## TUBAL3 (Tubulin alpha chain), Gallus gallus [F1P5B0]

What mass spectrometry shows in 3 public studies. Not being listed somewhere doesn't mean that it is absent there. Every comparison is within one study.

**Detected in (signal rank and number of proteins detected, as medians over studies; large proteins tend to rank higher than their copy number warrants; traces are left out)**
skeletal muscle [rank 470 of 1000 (1 study)]
chondrogenic micromass culture [rank 1500 of 5900 (1 study)]

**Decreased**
day 15 vs day 1 of chondrogenic culture [chondrogenic micromass cultures from chicken embryonic limb bud chondroprogenitor cells]: 5.1× (n=3)

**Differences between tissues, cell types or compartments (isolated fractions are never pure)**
migrasomes (collagen) vs cell body [Gallus gallus embryo cells]: 1.8× higher (n=3)
migrasomes (trypsin) vs cell body [Gallus gallus embryo cells]: 1.8× higher (n=2)